Zymomonas mobilis ZMO1186, Lytic transglycosylase catalytic

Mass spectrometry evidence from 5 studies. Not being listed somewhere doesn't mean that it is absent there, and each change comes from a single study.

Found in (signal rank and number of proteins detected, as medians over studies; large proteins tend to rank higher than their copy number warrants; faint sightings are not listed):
• cultured cells; rank 790 of 1500 (4 studies, 660 to 930)

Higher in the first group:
• cell pellets of Zymomonas mobilis ZM4 expressing Caulobacter crescentus glycosyl hydrolase GH3; cellobiose-adapted growth vs glucose growth: 58x (n=3)
• cell pellets of Zymomonas mobilis ZM4 expressing Caulobacter crescentus glycosyl hydrolase GH3; sucrose-adapted growth vs glucose growth: 2.7x (n=3)
• extracellular fraction (culture supernatant) of Zymomonas mobilis ZM4 expressing Caulobacter crescentus glycosyl hydrolase GH3; cellobiose-adapted growth vs glucose growth: 46x (n=3)
• anaerobic minimal-medium cultures of Zymomonas mobilis ZM4 grown on glucose; 6 h vs first sample during ammonium-limited shift to N2 fixation: 2x (n=3)

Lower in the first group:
• Zymomonas mobilis ZM4 cultures in minimal glucose medium; oxygen exposure for 120 min vs anaerobic time zero: 1.5x (n=3)
• anaerobic minimal-medium cultures of Zymomonas mobilis ZM4 grown on glucose; 15 mM NH4Cl added for 60 min vs N2-fixing control without ammonium: 1.8x (n=2)
• anaerobic minimal-medium cultures of Zymomonas mobilis ZM4 grown on glucose; ammonium-limited shift to N2 fixation (1 h) vs ammonium-replete control at 1 h: 1.6x (n=2)
• anaerobic minimal-medium cultures of Zymomonas mobilis ZM4 grown on glucose; ammonium-limited shift to N2 fixation (2 h) vs ammonium-replete control at 2 h: 1.8x (n=2)
• Zymomonas mobilis ZM4 cultures grown anaerobically; 25% hydrolysate vs minimal medium: 1.6x (n=3)
• Zymomonas mobilis ZM4 cultures grown anaerobically; 50% hydrolysate vs minimal medium: 2.1x (n=3)
• Zymomonas mobilis ZM4 cultures grown anaerobically; 100% hydrolysate vs minimal medium: 1.9x (n=3)